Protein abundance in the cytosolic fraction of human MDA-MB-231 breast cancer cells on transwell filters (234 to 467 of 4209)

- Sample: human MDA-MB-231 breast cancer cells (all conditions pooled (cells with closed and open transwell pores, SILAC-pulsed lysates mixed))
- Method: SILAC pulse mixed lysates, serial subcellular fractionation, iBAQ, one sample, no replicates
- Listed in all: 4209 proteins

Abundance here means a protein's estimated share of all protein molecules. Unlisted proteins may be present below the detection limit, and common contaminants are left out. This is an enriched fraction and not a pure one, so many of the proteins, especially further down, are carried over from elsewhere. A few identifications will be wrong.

234. RPL4 – Large ribosomal subunit protein uL4  680 ppm
235. CBX3 – Chromobox protein homolog 3  680 ppm
236. HSPD1 – 60 kDa heat shock protein, mitochondrial  670 ppm
237. TPD52L2 – Tumor protein D54  670 ppm
238. RPL3 – Large ribosomal subunit protein uL3  670 ppm
239. PLS3 – Plastin-3  660 ppm
240. CDC37 – Hsp90 co-chaperone Cdc37  660 ppm
241. CAPN2 – Calpain-2 catalytic subunit  650 ppm
242. ACTR3 – Actin-related protein 3  650 ppm
243. HPCAL1/HPCA – Hippocalcin-like protein 1  650 ppm
244. RPL21 – Large ribosomal subunit protein eL21  650 ppm
245. GOT1 – Aspartate aminotransferase, cytoplasmic  640 ppm
246. UBE2L3 – Ubiquitin-conjugating enzyme E2 L3  640 ppm
247. ANP32B – Acidic leucine-rich nuclear phosphoprotein 32 family member B  640 ppm
248. SERPINB1 – Leukocyte elastase inhibitor  640 ppm
249. RPL9 – Large ribosomal subunit protein uL6  630 ppm
250. CCT3 – T-complex protein 1 subunit gamma  630 ppm
251. ACTG1 – Actin, cytoplasmic 2  630 ppm
252. RPL10 – Large ribosomal subunit protein uL16  620 ppm
253. HNRNPA2B1 – Heterogeneous nuclear ribonucleoproteins A2/B1  620 ppm
254. HNRNPD – Heterogeneous nuclear ribonucleoprotein D0  620 ppm
255. POLD4 – DNA polymerase delta subunit 4  620 ppm
256. PTMS – Parathymosin  620 ppm
257. PPIL1 – Peptidyl-prolyl cis-trans isomerase-like 1  610 ppm
258. PSMA3 – Proteasome subunit alpha type-3  610 ppm
259. ARPC2 – Actin-related protein 2/3 complex subunit 2  610 ppm
260. HSPA4 – Heat shock 70 kDa protein 4  610 ppm
261. CAVIN1 – Caveolae-associated protein 1  610 ppm
262. TCP1 – T-complex protein 1 subunit alpha  610 ppm
263. HDGF – Hepatoma-derived growth factor  610 ppm
264. EFHD2 – EF-hand domain-containing protein D2  600 ppm
265. RPL26 – Large ribosomal subunit protein uL24  600 ppm
266. NUDT5 – ADP-sugar pyrophosphatase  600 ppm
267. RPL11 – Large ribosomal subunit protein uL5  590 ppm
268. RPL38 – Large ribosomal subunit protein eL38  590 ppm
269. CCT8 – T-complex protein 1 subunit theta  590 ppm
270. DENR – Density-regulated protein  580 ppm
271. EIF2S1 – Eukaryotic translation initiation factor 2 subunit 1  580 ppm
272. CCT2 – T-complex protein 1 subunit beta  580 ppm
273. PSMB3 – Proteasome subunit beta type-3  570 ppm
274. GSTM3 – Glutathione S-transferase Mu 3  570 ppm
275. NUDC – Nuclear migration protein nudC  570 ppm
276. RPL15 – Large ribosomal subunit protein eL15  560 ppm
277. EZR – Ezrin  560 ppm
278. NCL – Nucleolin  560 ppm
279. EIF4H – Eukaryotic translation initiation factor 4H  560 ppm
280. TLN1 – Talin-1  560 ppm
281. RPS15 – Small ribosomal subunit protein uS19  560 ppm
282. PDCD5 – Programmed cell death protein 5  550 ppm
283. RAD23B – UV excision repair protein RAD23 homolog B  550 ppm
284. P4HB – Protein disulfide-isomerase  540 ppm
285. ACTR2 – Actin-related protein 2  540 ppm
286. SCRN1 – Secernin-1  540 ppm
287. ALDOC – Fructose-bisphosphate aldolase C  540 ppm
288. SERPINB9 – Serpin B9  530 ppm
289. RPL6 – Large ribosomal subunit protein eL6  530 ppm
290. ANP32E – Acidic leucine-rich nuclear phosphoprotein 32 family member E  530 ppm
291. RBX1 – E3 ubiquitin-protein ligase RBX1  530 ppm
292. UCHL3 – Ubiquitin carboxyl-terminal hydrolase isozyme L3  520 ppm
293. RPL34 – Large ribosomal subunit protein eL34  520 ppm
294. PDIA3 – Protein disulfide-isomerase A3  520 ppm
295. ST13/ST13P5/ST13P4 – Hsc70-interacting protein  520 ppm
296. CCT6A – T-complex protein 1 subunit zeta  520 ppm
297. SERPINB6 – Serpin B6  520 ppm
298. PSMA1 – Proteasome subunit alpha type-1  520 ppm
299. EHD1 – EH domain-containing protein 1  520 ppm
300. CSTB – Cystatin-B  520 ppm
301. TXNDC17 – Thioredoxin domain-containing protein 17  510 ppm
302. HSP90B1 – Endoplasmin  510 ppm
303. EIF2S3/EIF2S3B – Eukaryotic translation initiation factor 2 subunit 3  500 ppm
304. OTUB1 – Ubiquitin thioesterase OTUB1  490 ppm
305. PRMT1 – Protein arginine N-methyltransferase 1  490 ppm
306. PDCD6IP – Programmed cell death 6-interacting protein  490 ppm
307. HPRT1 – Hypoxanthine-guanine phosphoribosyltransferase  480 ppm
308. FASN – Fatty acid synthase  480 ppm
309. PSME2 – Proteasome activator complex subunit 2  470 ppm
310. PYGB – Glycogen phosphorylase, brain form  470 ppm
311. CDK1 – Cyclin-dependent kinase 1  470 ppm
312. IQGAP1 – Ras GTPase-activating-like protein IQGAP1  470 ppm
313. SLC25A5 – ADP/ATP translocase 2  470 ppm
314. H1-2 – Histone H1.2  470 ppm
315. CCT7 – T-complex protein 1 subunit eta  470 ppm
316. OLA1 – Obg-like ATPase 1  460 ppm
317. SRI – Sorcin  460 ppm
318. ANXA4 – Annexin A4  460 ppm
319. DYNLL1 – Dynein light chain 1, cytoplasmic  460 ppm
320. DDAH1 – N(G),N(G)-dimethylarginine dimethylaminohydrolase 1  450 ppm
321. AHNAK – Neuroblast differentiation-associated protein AHNAK  450 ppm
322. LGALS3 – Galectin-3  450 ppm
323. NPEPPS – Puromycin-sensitive aminopeptidase  450 ppm
324. EIF1 – Eukaryotic translation initiation factor 1  450 ppm
325. H3-7 – Histone H3-7  450 ppm
326. PSMD11 – 26S proteasome non-ATPase regulatory subunit 11  450 ppm
327. PDLIM1 – PDZ and LIM domain protein 1  440 ppm
328. RPS23 – Small ribosomal subunit protein uS12  440 ppm
329. RPS21 – Small ribosomal subunit protein eS21  440 ppm
330. PSMC2 – 26S proteasome regulatory subunit 7  440 ppm
331. CCT5 – T-complex protein 1 subunit epsilon  440 ppm
332. COPZ1 – Coatomer subunit zeta-1  440 ppm
333. XRCC6 – X-ray repair cross-complementing protein 6  440 ppm
334. CCT4 – T-complex protein 1 subunit delta  430 ppm
335. ACLY – ATP-citrate synthase  430 ppm
336. SSB – Lupus La protein  430 ppm
337. PPP2CA – Serine/threonine-protein phosphatase 2A catalytic subunit alpha isoform  430 ppm
338. GARS1 – Glycine--tRNA ligase  430 ppm
339. CNDP2 – Cytosolic non-specific dipeptidase  420 ppm
340. PPP1CA – Serine/threonine-protein phosphatase PP1-alpha catalytic subunit  420 ppm
341. BLVRB – Flavin reductase (NADPH)  420 ppm
342. HLA-A – HLA class I histocompatibility antigen, A alpha chain  420 ppm
343. CDV3 – Protein CDV3 homolog  410 ppm
344. HSPH1 – Heat shock protein 105 kDa  410 ppm
345. CUTA – Protein CutA  410 ppm
346. TBCB – Tubulin-folding cofactor B  400 ppm
347. PSMD4 – 26S proteasome non-ATPase regulatory subunit 4  400 ppm
348. ARPC1B – Actin-related protein 2/3 complex subunit 1B  400 ppm
349. FLNC – Filamin-C  400 ppm
350. TMA7 – Translation machinery-associated protein 7  400 ppm
351. CALU – Calumenin  400 ppm
352. RPL24 – Large ribosomal subunit protein eL24  400 ppm
353. MTHFD1 – C-1-tetrahydrofolate synthase, cytoplasmic  390 ppm
354. MTPN – Myotrophin  390 ppm
355. SNRPD1 – Small nuclear ribonucleoprotein Sm D1  390 ppm
356. ARHGDIB – Rho GDP-dissociation inhibitor 2  390 ppm
357. RPS24 – Small ribosomal subunit protein eS24  390 ppm
358. PPP1R14B – Protein phosphatase 1 regulatory subunit 14B  390 ppm
359. TUBA1C – Tubulin alpha-1C chain  390 ppm
360. CSRP1 – Cysteine and glycine-rich protein 1  390 ppm
361. TUBB6 – Tubulin beta-6 chain  380 ppm
362. ENO2 – Gamma-enolase  380 ppm
363. PAK2 – Serine/threonine-protein kinase PAK 2  380 ppm
364. APRT – Adenine phosphoribosyltransferase  380 ppm
365. PA2G4 – Proliferation-associated protein 2G4  380 ppm
366. ELOC – Elongin-C  380 ppm
367. SMS – Spermine synthase  380 ppm
368. UBE2M – NEDD8-conjugating enzyme Ubc12  380 ppm
369. RPL18A – Large ribosomal subunit protein eL20  370 ppm
370. RPL19 – Large ribosomal subunit protein eL19  370 ppm
371. CD59 – CD59 glycoprotein  370 ppm
372. PLEC – Plectin  370 ppm
373. HNRNPU – Heterogeneous nuclear ribonucleoprotein U  370 ppm
374. PSMD2 – 26S proteasome non-ATPase regulatory subunit 2  370 ppm
375. PABPC1 – Polyadenylate-binding protein 1  370 ppm
376. FKBP4 – Peptidyl-prolyl cis-trans isomerase FKBP4  370 ppm
377. NUDT4 – Diphosphoinositol polyphosphate phosphohydrolase 2  360 ppm
378. NAP1L4 – Nucleosome assembly protein 1-like 4  360 ppm
379. PAFAH1B3 – Platelet-activating factor acetylhydrolase IB subunit alpha1  360 ppm
380. JPT1 – Jupiter microtubule associated homolog 1  360 ppm
381. LTA4H – Leukotriene A-4 hydrolase  360 ppm
382. PAFAH1B2 – Platelet-activating factor acetylhydrolase IB subunit alpha2  360 ppm
383. SARS1 – Serine--tRNA ligase, cytoplasmic  360 ppm
384. GBE1 – 1,4-alpha-glucan-branching enzyme  350 ppm
385. ADH5 – Alcohol dehydrogenase class-3  350 ppm
386. REXO2 – Oligoribonuclease, mitochondrial  350 ppm
387. HARS1 – Histidine--tRNA ligase, cytoplasmic  350 ppm
388. EIF3F – Eukaryotic translation initiation factor 3 subunit F  350 ppm
389. MDH2 – Malate dehydrogenase, mitochondrial  350 ppm
390. ARPC3 – Actin-related protein 2/3 complex subunit 3  350 ppm
391. MYDGF – Myeloid-derived growth factor  350 ppm
392. RAB1A – Ras-related protein Rab-1A  350 ppm
393. RUVBL2 – RuvB-like 2  340 ppm
394. NME1 – Nucleoside diphosphate kinase A  340 ppm
395. RUVBL1 – RuvB-like 1  340 ppm
396. PSMA2 – Proteasome subunit alpha type-2  340 ppm
397. MAT2A – S-adenosylmethionine synthase isoform type-2  340 ppm
398. APEX1 – DNA repair nuclease/redox regulator APEX1  340 ppm
399. ADSS2 – Adenylosuccinate synthetase isozyme 2  340 ppm
400. PRDX3 – Thioredoxin-dependent peroxide reductase, mitochondrial  340 ppm
401. NSFL1C – NSFL1 cofactor p47  340 ppm
402. ACOT7 – Cytosolic acyl coenzyme A thioester hydrolase  340 ppm
403. RPL28 – Large ribosomal subunit protein eL28  330 ppm
404. CFL2 – Cofilin-2  330 ppm
405. S100A16 – Protein S100-A16  330 ppm
406. ELOB – Elongin-B  330 ppm
407. CAV1 – Caveolin-1  330 ppm
408. IMUP – Immortalization up-regulated protein  330 ppm
409. HNRNPH1 – Heterogeneous nuclear ribonucleoprotein H  330 ppm
410. GMFB – Glia maturation factor beta  330 ppm
411. PFDN1 – Prefoldin subunit 1  330 ppm
412. PSMC3 – 26S proteasome regulatory subunit 6A  330 ppm
413. SBDS – Ribosome maturation protein SBDS  330 ppm
414. PPIB – Peptidyl-prolyl cis-trans isomerase B  320 ppm
415. RBBP7 – Histone-binding protein RBBP7  320 ppm
416. LSM3 – U6 snRNA-associated Sm-like protein LSm3  320 ppm
417. RPS10 – Small ribosomal subunit protein eS10  320 ppm
418. PPME1 – Protein phosphatase methylesterase 1  320 ppm
419. EIF3G – Eukaryotic translation initiation factor 3 subunit G  320 ppm
420. PSMB2 – Proteasome subunit beta type-2  320 ppm
421. PSAT1 – Phosphoserine aminotransferase  320 ppm
422. PGLS – 6-phosphogluconolactonase  320 ppm
423. DYNC1I2 – Cytoplasmic dynein 1 intermediate chain 2  310 ppm
424. NANS – N-acetylneuraminate-9-phosphate synthase  310 ppm
425. ALDH9A1 – 4-trimethylaminobutyraldehyde dehydrogenase  310 ppm
426. TXNRD1 – Thioredoxin reductase 1, cytoplasmic  310 ppm
427. RCN1 – Reticulocalbin-1  310 ppm
428. CAST – Calpastatin  310 ppm
429. PRKCSH – Glucosidase 2 subunit beta  310 ppm
430. SKP1 – S-phase kinase-associated protein 1  310 ppm
431. SRP14 – Signal recognition particle 14 kDa protein  310 ppm
432. PSMD3 – 26S proteasome non-ATPase regulatory subunit 3  300 ppm
433. SRM – Spermidine synthase  300 ppm
434. WARS1 – Tryptophan--tRNA ligase, cytoplasmic  300 ppm
435. PNP – Purine nucleoside phosphorylase  300 ppm
436. SRSF1 – Serine/arginine-rich splicing factor 1  300 ppm
437. BTF3L4 – Transcription factor BTF3 homolog 4  300 ppm
438. USP14 – Ubiquitin carboxyl-terminal hydrolase 14  300 ppm
439. TXNL1 – Thioredoxin-like protein 1  300 ppm
440. ATIC – Bifunctional purine biosynthesis protein ATIC  300 ppm
441. RARS1 – Arginine--tRNA ligase, cytoplasmic  300 ppm
442. PFDN2 – Prefoldin subunit 2  290 ppm
443. STRAP – Serine-threonine kinase receptor-associated protein  290 ppm
444. PSMC5 – 26S proteasome regulatory subunit 8  290 ppm
445. EIF2S2 – Eukaryotic translation initiation factor 2 subunit 2  290 ppm
446. NARS1 – Asparagine--tRNA ligase, cytoplasmic  290 ppm
447. TSN – Translin  290 ppm
448. SERPINH1 – Serpin H1  290 ppm
449. ENSA – Alpha-endosulfine  290 ppm
450. GFPT1 – Glutamine--fructose-6-phosphate aminotransferase [isomerizing] 1  290 ppm
451. PSMC6 – 26S proteasome regulatory subunit 10B  290 ppm
452. PSMD13 – 26S proteasome non-ATPase regulatory subunit 13  280 ppm
453. DTYMK – Thymidylate kinase  280 ppm
454. CNN3 – Calponin-3  280 ppm
455. PCMT1 – Protein-L-isoaspartate(D-aspartate) O-methyltransferase  280 ppm
456. PSMB6 – Proteasome subunit beta type-6  280 ppm
457. NIBAN2 – Protein Niban 2  280 ppm
458. DPP3 – Dipeptidyl peptidase 3  280 ppm
459. SNRPD2 – Small nuclear ribonucleoprotein Sm D2  280 ppm
460. BOLA2 – BolA-like protein 2  280 ppm
461. PDAP1 – 28 kDa heat- and acid-stable phosphoprotein  280 ppm
462. PSMC1 – 26S proteasome regulatory subunit 4  280 ppm
463. TXNDC5 – Thioredoxin domain-containing protein 5  280 ppm
464. HSPA6/HSPA7 – Heat shock 70 kDa protein 6  280 ppm
465. RHEB – GTP-binding protein Rheb  280 ppm
466. DUT – Deoxyuridine 5'-triphosphate nucleotidohydrolase, mitochondrial  280 ppm
467. PFDN5 – Prefoldin subunit 5  270 ppm